== Protein content of fasted adult female mouse liver [1-364 of 7294] ==

Whole livers were taken from adult female wild-type mice after a 24-hour fast and profiled by isobaric-tag proteomics. These animals are the control group for a study of how nutrient and insulin signalling to mTORC1 in hepatocytes shapes the metabolic zonation of the liver.

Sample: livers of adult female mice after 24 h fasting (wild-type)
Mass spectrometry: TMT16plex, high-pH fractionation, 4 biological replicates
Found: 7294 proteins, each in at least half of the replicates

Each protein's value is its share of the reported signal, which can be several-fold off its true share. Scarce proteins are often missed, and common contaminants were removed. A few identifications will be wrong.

1. Carbamoyl-phosphate synthase [ammonia], mitochondrial (Cps1): 0.8%
2. Albumin (Alb): 0.34%
3. Fatty acid synthase (Fasn): 0.33%
4. Myosin-9 (Myh9): 0.27%
5. Glutamate dehydrogenase 1, mitochondrial (Glud1): 0.26%
6. Peroxisomal bifunctional enzyme (Ehhadh): 0.24%
7. Sterol carrier protein 2 (Scp2): 0.23%
8. Hemoglobin subunit alpha (Hba): 0.23%
9. Bifunctional epoxide hydrolase 2 (Ephx2): 0.23%
10. Plectin (Plec): 0.23%
11. Cytosolic 10-formyltetrahydrofolate dehydrogenase (Aldh1l1): 0.21%
12. Spectrin alpha chain, non-erythrocytic 1 (Sptan1): 0.21%
13. Carboxylesterase 1D (Ces1d): 0.2%
14. Complement C3 (C3): 0.2%
15. Filamin-B (Flnb): 0.2%
16. Talin-1 (Tln1): 0.19%
17. Cytoplasmic dynein 1 heavy chain 1 (Dync1h1): 0.19%
18. Clathrin heavy chain 1 (Cltc): 0.19%
19. Dimethylglycine dehydrogenase, mitochondrial (Dmgdh): 0.19%
20. Trifunctional enzyme subunit alpha, mitochondrial (Hadha): 0.19%
21. ATP synthase F(1) complex catalytic subunit beta, mitochondrial (Atp5f1b): 0.18%
22. Pregnancy zone protein (Pzp): 0.18%
23. Heat shock protein HSP 90-beta (Hsp90ab1): 0.18%
24. Alcohol dehydrogenase 1 (Adh1): 0.18%
25. Apolipoprotein B-100 (Apob): 0.17%
26. Alpha-enolase (Eno1): 0.17%
27. Elongation factor 2 (Eef2): 0.17%
28. Electrogenic aspartate/glutamate antiporter SLC25A13, mitochondrial (Slc25a13): 0.17%
29. Pyruvate carboxylase, mitochondrial (Pc): 0.17%
30. Beta-globin (Hbb-bs): 0.16%
31. Aldehyde dehydrogenase, mitochondrial (Aldh2): 0.16%
32. Ras GTPase-activating-like protein IQGAP2 (Iqgap2): 0.16%
33. 60 kDa heat shock protein, mitochondrial (Hspd1): 0.16%
34. Glycogen debranching enzyme (Agl): 0.16%
35. L-lactate dehydrogenase A chain (Ldha): 0.16%
36. Triokinase/FMN cyclase (Tkfc): 0.15%
37. Endoplasmic reticulum chaperone BiP (Hspa5): 0.15%
38. Long-chain-fatty-acid--CoA ligase 1 (Acsl1): 0.15%
39. Glutathione S-transferase Mu 1 (Gstm1): 0.15%
40. Desmoplakin (Dsp): 0.15%
41. Electron transfer flavoprotein subunit alpha, mitochondrial (Etfa): 0.14%
42. Very long-chain specific acyl-CoA dehydrogenase, mitochondrial (Acadvl): 0.14%
43. Microsomal triglyceride transfer protein large subunit (Mttp): 0.14%
44. C-1-tetrahydrofolate synthase, cytoplasmic (Mthfd1): 0.14%
45. ATP synthase F(1) complex subunit alpha, mitochondrial (Atp5f1a): 0.14%
46. Spectrin beta chain, non-erythrocytic 1 (Sptbn1): 0.14%
47. Transketolase (Tkt): 0.14%
48. Isocitrate dehydrogenase [NADP] cytoplasmic (Idh1): 0.14%
49. ATP-citrate synthase (Acly): 0.14%
50. Aldehyde dehydrogenase 1A1 (Aldh1a1): 0.14%
51. Glyceraldehyde-3-phosphate dehydrogenase (Gapdh): 0.14%
52. Ribosome-binding protein 1 (Rrbp1): 0.14%
53. Transitional endoplasmic reticulum ATPase (Vcp): 0.13%
54. Carbonic anhydrase 3 (Ca3): 0.13%
55. Basement membrane-specific heparan sulfate proteoglycan core protein (Hspg2): 0.13%
56. von Willebrand factor A domain-containing protein 8 (Vwa8): 0.13%
57. Serine protease inhibitor A3K (Serpina3k): 0.13%
58. Stress-70 protein, mitochondrial (Hspa9): 0.13%
59. Endoplasmin (Hsp90b1): 0.13%
60. Alpha-aminoadipic semialdehyde synthase, mitochondrial (Aass): 0.13%
61. Formimidoyltransferase-cyclodeaminase (Ftcd): 0.13%
62. Sarcosine dehydrogenase, mitochondrial (Sardh): 0.12%
63. Murinoglobulin-1 (Mug1): 0.12%
64. Long-chain fatty acid transport protein 2 (Slc27a2): 0.12%
65. Vigilin (Hdlbp): 0.12%
66. Glycogen phosphorylase, liver form (Pygl): 0.12%
67. Ubiquitin-like modifier-activating enzyme 1 (Uba1): 0.12%
68. Aconitate hydratase, mitochondrial (Aco2): 0.12%
69. Fibronectin (Fn1): 0.12%
70. Protein disulfide-isomerase A3 (Pdia3): 0.12%
71. S-adenosylmethionine synthase isoform type-1 (Mat1a): 0.12%
72. Perilipin-2 (Plin2): 0.12%
73. Phosphoenolpyruvate carboxykinase, cytosolic [GTP] (Pck1): 0.12%
74. Leucine-rich PPR motif-containing protein, mitochondrial (Lrpprc): 0.12%
75. Pyruvate kinase PKLR (Pklr): 0.12%
76. Vinculin (Vcl): 0.12%
77. 4-hydroxyphenylpyruvate dioxygenase (Hpd): 0.12%
78. Bifunctional glutamate/proline--tRNA ligase (Eprs1): 0.12%
79. Hydroxyacyl-coenzyme A dehydrogenase, mitochondrial (Hadh): 0.12%
80. Protein disulfide-isomerase A4 (Pdia4): 0.11%
81. Alpha-actinin-4 (Actn4): 0.11%
82. Carnitine O-palmitoyltransferase 2, mitochondrial (Cpt2): 0.11%
83. Peroxiredoxin-6 (Prdx6): 0.11%
84. Cytosol aminopeptidase (Lap3): 0.11%
85. Fatty acid-binding protein, liver (Fabp1): 0.11%
86. Protein disulfide-isomerase (P4hb): 0.11%
87. Betaine--homocysteine S-methyltransferase 1 (Bhmt): 0.11%
88. Calreticulin (Calr): 0.11%
89. Elongation factor 1-alpha 1 (Eef1a1): 0.11%
90. Spectrin alpha chain, erythrocytic 1 (Spta1): 0.11%
91. Sorbitol dehydrogenase (Sord): 0.11%
92. Prolow-density lipoprotein receptor-related protein 1 (Lrp1): 0.11%
93. Acyl-coenzyme A synthetase ACSM1, mitochondrial (Acsm1): 0.11%
94. Acetyl-CoA carboxylase 1 (Acaca): 0.11%
95. Arginase-1 (Arg1): 0.11%
96. NADP-dependent malic enzyme (Me1): 0.11%
97. Dihydropyrimidinase (Dpys): 0.11%
98. Carboxylesterase 1F (Ces1f): 0.11%
99. Cytoplasmic aconitate hydratase (Aco1): 0.1%
100. AHNAK nucleoprotein (Ahnak): 0.1%
101. Methanethiol oxidase (Selenbp1): 0.1%
102. Cytochrome P450 3A11 (Cyp3a11): 0.1%
103. Lon protease homolog, mitochondrial (Lonp1): 0.1%
104. Collagen alpha-3(VI) chain (Col6a3): 0.1%
105. Amine oxidase [flavin-containing] B (Maob): 0.1%
106. Heat shock cognate 71 kDa protein (Hspa8): 0.1%
107. Argininosuccinate lyase (Asl): 0.1%
108. Peroxisomal acyl-coenzyme A oxidase 1 (Acox1): 0.1%
109. Filamin-A (Flna): 0.1%
110. Phosphoglycerate kinase 1 (Pgk1): 0.1%
111. Glycine N-methyltransferase (Gnmt): 0.1%
112. Estradiol 17 beta-dehydrogenase 5 (Akr1c6): 0.1%
113. Spectrin beta chain, erythrocytic (Sptb): 0.1%
114. Cytochrome P450 2E1 (Cyp2e1): 0.1%
115. Carnitine O-palmitoyltransferase 1, liver isoform (Cpt1a): 0.1%
116. Microtubule-actin cross-linking factor 1, isoforms 1/2/3/4 (Macf1): 0.1%
117. Rab GDP dissociation inhibitor beta (Gdi2): 0.1%
118. Fumarylacetoacetase (Fah): 0.1%
119. Methylmalonate-semialdehyde/malonate-semialdehyde dehydrogenase [acylating], mitochondrial (Aldh6a1): 0.1%
120. Adenosylhomocysteinase (Ahcy): 0.099%
121. Staphylococcal nuclease domain-containing protein 1 (Snd1): 0.099%
122. Spectrin beta chain (Sptbn2): 0.098%
123. Calnexin (Canx): 0.098%
124. NADPH--cytochrome P450 reductase (Por): 0.098%
125. NAD(P) transhydrogenase, mitochondrial (Nnt): 0.098%
126. Actin, cytoplasmic 1 (Actb): 0.097%
127. Coatomer subunit alpha (Copa): 0.096%
128. Dihydropyrimidine dehydrogenase [NADP(+)] (Dpyd): 0.096%
129. Cytochrome P450 4A10 (Cyp4a10): 0.096%
130. Stalled ribosome sensor GCN1 (Gcn1): 0.095%
131. Methylcrotonoyl-CoA carboxylase subunit alpha, mitochondrial (Mccc1): 0.095%
132. Medium-chain acyl-CoA ligase ACSF2, mitochondrial (Acsf2): 0.095%
133. 3-hydroxyanthranilate 3,4-dioxygenase (Haao): 0.095%
134. Bile salt export pump (Abcb11): 0.095%
135. ATP-binding cassette sub-family D member 3 (Abcd3): 0.094%
136. Succinate dehydrogenase [ubiquinone] flavoprotein subunit, mitochondrial (Sdha): 0.094%
137. T-complex protein 1 subunit beta (Cct2): 0.094%
138. Delta-1-pyrroline-5-carboxylate dehydrogenase, mitochondrial (Aldh4a1): 0.094%
139. Short-chain specific acyl-CoA dehydrogenase, mitochondrial (Acads): 0.093%
140. Regucalcin (Rgn): 0.093%
141. Heterogeneous nuclear ribonucleoprotein U (Hnrnpu): 0.093%
142. Catalase (Cat): 0.093%
143. Tubulin beta-4B chain (Tubb4b/Tubb4a): 0.093%
144. 2-aminomuconic semialdehyde dehydrogenase (Aldh8a1): 0.092%
145. Serine hydroxymethyltransferase, cytosolic (Shmt1): 0.092%
146. Glycerol-3-phosphate dehydrogenase [NAD(+)], cytoplasmic (Gpd1): 0.092%
147. Utrophin (Utrn): 0.092%
148. Heat shock 70 kDa protein 4 (Hspa4): 0.091%
149. Annexin A6 (Anxa6): 0.09%
150. Urocanate hydratase (Uroc1): 0.09%
151. Acetyl-CoA acetyltransferase, mitochondrial (Acat1): 0.09%
152. Hydroxymethylglutaryl-CoA synthase, mitochondrial (Hmgcs2): 0.089%
153. Histone H4 (H4c1): 0.089%
154. Nucleolin (Ncl): 0.088%
155. Apolipoprotein A-IV (Apoa4): 0.088%
156. 11-beta-hydroxysteroid dehydrogenase 1 (Hsd11b1): 0.088%
157. Aldo-keto reductase family 1 member A1 (Akr1a1): 0.088%
158. Alanine--tRNA ligase, cytoplasmic (Aars1): 0.087%
159. Cytochrome P450 3A41 (Cyp3a41a): 0.087%
160. Trifunctional enzyme subunit beta, mitochondrial (Hadhb): 0.087%
161. NADH-ubiquinone oxidoreductase 75 kDa subunit, mitochondrial (Ndufs1): 0.086%
162. Alcohol dehydrogenase class-3 (Adh5): 0.086%
163. Neutral alpha-glucosidase AB (Ganab): 0.086%
164. Apolipoprotein A-I (Apoa1): 0.086%
165. Sarcoplasmic/endoplasmic reticulum calcium ATPase 2 (Atp2a2): 0.086%
166. Histone H1.4 (H1-4): 0.085%
167. Electron transfer flavoprotein-ubiquinone oxidoreductase, mitochondrial (Etfdh): 0.085%
168. Xanthine dehydrogenase/oxidase (Xdh): 0.084%
169. AP-1 complex subunit beta-1 (Ap1b1): 0.084%
170. Hydroxymethylglutaryl-CoA lyase, mitochondrial (Hmgcl): 0.084%
171. MICOS complex subunit Mic60 (Immt): 0.083%
172. Isocitrate dehydrogenase [NADP], mitochondrial (Idh2): 0.083%
173. Flavin-containing monooxygenase 5 (Fmo5): 0.083%
174. Lipoamide acyltransferase component of branched-chain alpha-keto acid dehydrogenase complex, mitochondrial (Dbt): 0.083%
175. Protein transport protein Sec31A (Sec31a): 0.083%
176. Adenosine kinase (Adk): 0.083%
177. Glycine dehydrogenase (decarboxylating), mitochondrial (Gldc): 0.083%
178. Glycerol-3-phosphate dehydrogenase, mitochondrial (Gpd2): 0.082%
179. Transport and Golgi organization protein 1 homolog (Mia3): 0.082%
180. Acyl-coenzyme A synthetase ACSM5, mitochondrial (Acsm5): 0.082%
181. Malate dehydrogenase, cytoplasmic (Mdh1): 0.082%
182. 2-oxoglutarate dehydrogenase complex component E1 (Ogdh): 0.081%
183. T-complex protein 1 subunit theta (Cct8): 0.081%
184. Argininosuccinate synthase (Ass1): 0.081%
185. SEC14-like protein 2 (Sec14l2): 0.081%
186. 3-ketoacyl-CoA thiolase, mitochondrial (Acaa2): 0.08%
187. Valine--tRNA ligase (Vars1): 0.08%
188. UTP--glucose-1-phosphate uridylyltransferase (Ugp2): 0.08%
189. Stress-induced-phosphoprotein 1 (Stip1): 0.08%
190. Delta(3,5)-Delta(2,4)-dienoyl-CoA isomerase, mitochondrial (Ech1): 0.08%
191. 5-oxoprolinase (Oplah): 0.08%
192. Long-chain fatty acid transport protein 5 (Slc27a5): 0.08%
193. Hydroxysteroid dehydrogenase-like protein 2 (Hsdl2): 0.08%
194. Cytochrome P450 2D26 (Cyp2d26): 0.08%
195. GTP:AMP phosphotransferase AK3, mitochondrial (Ak3): 0.08%
196. Gm20425: 0.08%
197. Acyl-CoA-binding protein (Dbi): 0.079%
198. Serine hydroxymethyltransferase, mitochondrial (Shmt2): 0.079%
199. Acyl-CoA dehydrogenase family member 11 (Acad11): 0.079%
200. Long-chain-fatty-acid--CoA ligase 5 (Acsl5): 0.079%
201. Cytochrome P450 2A12 (Cyp2a12): 0.079%
202. Electron transfer flavoprotein subunit beta (Etfb): 0.079%
203. All-trans-retinol 13,14-reductase (Retsat): 0.079%
204. Acyl-coenzyme A thioesterase 1 (Acot1): 0.079%
205. Bifunctional 3'-phosphoadenosine 5'-phosphosulfate synthase 2 (Papss2): 0.078%
206. Heterogeneous nuclear ribonucleoprotein M (Hnrnpm): 0.078%
207. Eukaryotic translation initiation factor 3 subunit A (Eif3a): 0.078%
208. Sodium/potassium-transporting ATPase subunit alpha-1 (Atp1a1): 0.078%
209. Threonine--tRNA ligase 1, cytoplasmic (Tars1): 0.078%
210. Microsomal glutathione S-transferase 1 (Mgst1): 0.078%
211. Eukaryotic initiation factor 4A-I (Eif4a1): 0.078%
212. Succinate--CoA ligase [GDP-forming] subunit beta, mitochondrial (Suclg2): 0.078%
213. E3 ubiquitin-protein ligase UBR4 (Ubr4): 0.077%
214. Aldehyde oxidase 3 (Aox3): 0.077%
215. Aspartate aminotransferase, mitochondrial (Got2): 0.077%
216. Cytochrome P450 2C50 (Cyp2c50): 0.077%
217. T-complex protein 1 subunit epsilon (Cct5): 0.076%
218. Clustered mitochondria protein homolog (Cluh): 0.076%
219. Intermembrane lipid transfer protein VPS13C (Vps13c): 0.076%
220. Coatomer subunit beta' (Copb2): 0.075%
221. L-gulonolactone oxidase (Gulo): 0.075%
222. Hypoxia up-regulated protein 1 (Hyou1): 0.075%
223. Fructose-1,6-bisphosphatase 1 (Fbp1): 0.075%
224. 2-hydroxyacyl-CoA lyase 1 (Hacl1): 0.075%
225. Vitamin D-binding protein (Gc): 0.075%
226. Kynurenine--oxoglutarate transaminase 3 (Kyat3): 0.074%
227. 3-hydroxyacyl-CoA dehydrogenase type-2 (Hsd17b10): 0.074%
228. Phosphoglucomutase-1 (Pgm1): 0.074%
229. Coatomer subunit beta (Copb1): 0.073%
230. Fructose-bisphosphate aldolase B (Aldob): 0.073%
231. Phospholipid-transporting ATPase (Atp11c): 0.073%
232. Dipeptidyl peptidase 4 (Dpp4): 0.072%
233. UDP-glucose:glycoprotein glucosyltransferase 1 (Uggt1): 0.072%
234. T-complex protein 1 subunit eta (Cct7): 0.072%
235. Aldehyde dehydrogenase X, mitochondrial (Aldh1b1): 0.072%
236. Nucleoprotein TPR (Tpr): 0.072%
237. Catenin alpha-1 (Ctnna1): 0.072%
238. Ceruloplasmin (Cp): 0.072%
239. Aldehyde dehydrogenase family 3 member A2 (Aldh3a2): 0.071%
240. Cysteine sulfinic acid decarboxylase (Csad): 0.071%
241. Dehydrogenase/reductase SDR family member 1 (Dhrs1): 0.071%
242. D-beta-hydroxybutyrate dehydrogenase, mitochondrial (Bdh1): 0.071%
243. Mitochondrial import receptor subunit TOM70 (Tomm70): 0.071%
244. ATP synthase peripheral stalk subunit b, mitochondrial (Atp5pb): 0.071%
245. Peroxisomal carnitine O-octanoyltransferase (Crot): 0.071%
246. 14-3-3 protein epsilon (Ywhae): 0.07%
247. Fibrinogen alpha chain (Fga): 0.07%
248. Dolichyl-diphosphooligosaccharide--protein glycosyltransferase subunit 1 (Rpn1): 0.07%
249. Major urinary protein 6 (Mup6/Mup18/Mup11/…): 0.07%
250. Quinone oxidoreductase (Cryz): 0.07%
251. Heterogeneous nuclear ribonucleoproteins A2/B1 (Hnrnpa2b1): 0.07%
252. Keratin, type I cytoskeletal 18 (Krt18): 0.069%
253. Eukaryotic translation initiation factor 4 gamma 1 (Eif4g1): 0.069%
254. Mitochondrial amidoxime reducing component 2 (Mtarc2): 0.069%
255. 26S proteasome regulatory subunit 6A (Psmc3): 0.069%
256. Small ribosomal subunit protein uS5 (Rps2): 0.069%
257. Propionyl-CoA carboxylase beta chain, mitochondrial (Pccb): 0.069%
258. Methylmalonyl-CoA mutase, mitochondrial (Mmut): 0.069%
259. Propionyl-CoA carboxylase alpha chain, mitochondrial (Pcca): 0.069%
260. Programmed cell death 6-interacting protein (Pdcd6ip): 0.068%
261. Moesin (Msn): 0.068%
262. Glycine N-acyltransferase (Glyat): 0.068%
263. 3-alpha-hydroxysteroid dehydrogenase type 1 (Akr1c14): 0.067%
264. Succinate-semialdehyde dehydrogenase, mitochondrial (Aldh5a1): 0.067%
265. Methylcrotonoyl-CoA carboxylase beta chain, mitochondrial (Mccc2): 0.067%
266. Acetyl-CoA carboxylase 2 (Acacb): 0.067%
267. Ornithine transcarbamylase, mitochondrial (Otc): 0.067%
268. Golgin B1 (Golgb1): 0.067%
269. Uricase (Uox): 0.066%
270. UDP-glucuronosyltransferase 1A1 (Ugt1a1): 0.066%
271. Peroxiredoxin-1 (Prdx1): 0.066%
272. Elongation factor Tu, mitochondrial (Tufm): 0.066%
273. Macrophage mannose receptor 1 (Mrc1): 0.066%
274. Epiplakin (Eppk1): 0.065%
275. Nuclear mitotic apparatus protein 1 (Numa1): 0.065%
276. ATP synthase peripheral stalk subunit d, mitochondrial (Atp5pd): 0.065%
277. Succinate--CoA ligase [ADP-forming] subunit beta, mitochondrial (Sucla2): 0.065%
278. Fibrinogen beta chain (Fgb): 0.065%
279. 3-hydroxyisobutyryl-CoA hydrolase, mitochondrial (Hibch): 0.065%
280. Apoptosis-inducing factor 1, mitochondrial (Aifm1): 0.065%
281. Heat shock protein 75 kDa, mitochondrial (Trap1): 0.065%
282. Glutamine synthetase (Glul): 0.065%
283. Aspartate aminotransferase, cytoplasmic (Got1): 0.065%
284. Medium-chain specific acyl-CoA dehydrogenase, mitochondrial (Acadm): 0.064%
285. Prohibitin-2 (Phb2): 0.064%
286. Aminopeptidase N (Anpep): 0.064%
287. Flavin-containing monooxygenase 3 (Fmo3): 0.063%
288. Pre-mRNA-processing-splicing factor 8 (Prpf8): 0.063%
289. Cullin-associated NEDD8-dissociated protein 1 (Cand1): 0.063%
290. Plasminogen (Plg): 0.063%
291. U5 small nuclear ribonucleoprotein 200 kDa helicase (Snrnp200): 0.063%
292. Long-chain specific acyl-CoA dehydrogenase, mitochondrial (Acadl): 0.063%
293. ADP/ATP translocase 2 (Slc25a5): 0.062%
294. Inorganic pyrophosphatase 2, mitochondrial (Ppa2): 0.062%
295. Phosphatidylcholine translocator ABCB4 (Abcb4): 0.062%
296. NADH dehydrogenase [ubiquinone] flavoprotein 1, mitochondrial (Ndufv1): 0.062%
297. 3-ketoacyl-CoA thiolase B, peroxisomal (Acaa1b): 0.062%
298. Cystathionine beta-synthase (Cbs): 0.062%
299. Glycerol kinase (Gk): 0.062%
300. Mitochondrial carnitine/acylcarnitine carrier protein (Slc25a20): 0.061%
301. Hemopexin (Hpx): 0.061%
302. E3 SUMO-protein ligase RanBP2 (Ranbp2): 0.061%
303. 4-trimethylaminobutyraldehyde dehydrogenase (Aldh9a1): 0.061%
304. Catechol O-methyltransferase (Comt): 0.061%
305. ATP-binding cassette sub-family C member 2 (Abcc2): 0.061%
306. Malate dehydrogenase, mitochondrial (Mdh2): 0.061%
307. Early endosome antigen 1 (Eea1): 0.061%
308. Solute carrier organic anion transporter family member 1B2 (Slco1b2): 0.061%
309. 2,4-dienoyl-CoA reductase [(3E)-enoyl-CoA-producing], mitochondrial (Decr1): 0.061%
310. 2-oxoisovalerate dehydrogenase subunit alpha, mitochondrial (Bckdha): 0.061%
311. Protein-glutamine gamma-glutamyltransferase 2 (Tgm2): 0.061%
312. Unconventional myosin-Ib (Myo1b): 0.061%
313. T-complex protein 1 subunit delta (Cct4): 0.06%
314. Lon protease homolog 2, peroxisomal (Lonp2): 0.06%
315. Kynurenine 3-monooxygenase (Kmo): 0.06%
316. 26S proteasome non-ATPase regulatory subunit 1 (Psmd1): 0.06%
317. Splicing factor 3B subunit 1 (Sf3b1): 0.06%
318. UDP-glucuronosyltransferase (Ugt2b34): 0.059%
319. Maleylacetoacetate isomerase (Gstz1): 0.059%
320. Large ribosomal subunit protein uL3 (Rpl3): 0.059%
321. Pyrethroid hydrolase Ces2a (Ces2a): 0.059%
322. Heterogeneous nuclear ribonucleoprotein A3 (Hnrnpa3): 0.059%
323. T-complex protein 1 subunit gamma (Cct3): 0.059%
324. Histone H3.3 (H3-3a/H3-5): 0.058%
325. Thiosulfate sulfurtransferase (Tst): 0.058%
326. Phenylalanine-4-hydroxylase (Pah): 0.058%
327. E3 ubiquitin-protein ligase HUWE1 (Huwe1): 0.058%
328. Glutathione S-transferase kappa 1 (Gstk1): 0.058%
329. Succinate--CoA ligase [ADP/GDP-forming] subunit alpha, mitochondrial (Suclg1): 0.058%
330. Small ribosomal subunit protein eS4 (Rps4x): 0.057%
331. Large ribosomal subunit protein uL4 (Rpl4): 0.057%
332. Dynamin-like GTPase OPA1, mitochondrial (Opa1): 0.057%
333. 1,4-alpha-glucan-branching enzyme (Gbe1): 0.057%
334. Glycine N-acyltransferase-like protein (Gm4952): 0.057%
335. Insulin-degrading enzyme (Ide): 0.057%
336. Cytochrome P450, family 2, subfamily c, polypeptide 69 (Cyp2c69): 0.057%
337. Cytochrome P450 2C29 (Cyp2c29): 0.057%
338. Leucine--tRNA ligase, cytoplasmic (Lars1): 0.057%
339. Cofilin-1 (Cfl1): 0.057%
340. Nucleoside diphosphate kinase B (Nme2): 0.056%
341. BOS complex subunit NOMO1 (Nomo1): 0.056%
342. Trans-1,2-dihydrobenzene-1,2-diol dehydrogenase (Dhdh): 0.056%
343. Glucokinase regulatory protein (Gckr): 0.056%
344. Adenylate kinase 2, mitochondrial (Ak2): 0.056%
345. Unconventional myosin-XVIIIa (Myo18a): 0.056%
346. Small ribosomal subunit protein eS1 (Rps3a): 0.056%
347. Enoyl-CoA hydratase, mitochondrial (Echs1): 0.056%
348. Aldo-keto reductase family 1 member C13 (Akr1c13): 0.056%
349. Actin-related protein 3 (Actr3): 0.056%
350. Vimentin (Vim): 0.056%
351. Cystathionine gamma-lyase (Cth): 0.056%
352. Tubulin alpha-1C chain (Tuba1c): 0.056%
353. Cobl-like 1 (Cobll1): 0.055%
354. Endoplasmic reticulum aminopeptidase 1 (Erap1): 0.055%
355. Prolyl endopeptidase (Prep): 0.055%
356. UDP-glucuronosyltransferase 2B17 (Ugt2b17): 0.055%
357. Complement C4-B (C4b): 0.055%
358. Alanine--glyoxylate aminotransferase 2, mitochondrial (Agxt2): 0.055%
359. Glutaminase liver isoform, mitochondrial (Gls2): 0.055%
360. Gelsolin (Gsn): 0.055%
361. Glutaryl-CoA dehydrogenase, mitochondrial (Gcdh): 0.055%
362. Dehydrogenase/reductase SDR family member 4 (Dhrs4): 0.055%
363. Tyrosine--tRNA ligase, cytoplasmic (Yars1): 0.055%
364. Ubiquitin carboxyl-terminal hydrolase 9X (Usp9x): 0.055%

Carbamoyl-phosphate synthase, the mitochondrial entry enzyme of the urea cycle, heads the list, followed by albumin and hallmark hepatocyte enzymes of fatty-acid, amino-acid and xenobiotic metabolism. Haemoglobin chains rank high because liver tissue holds a lot of blood. Values are each protein's share of the total protein signal, not absolute amounts.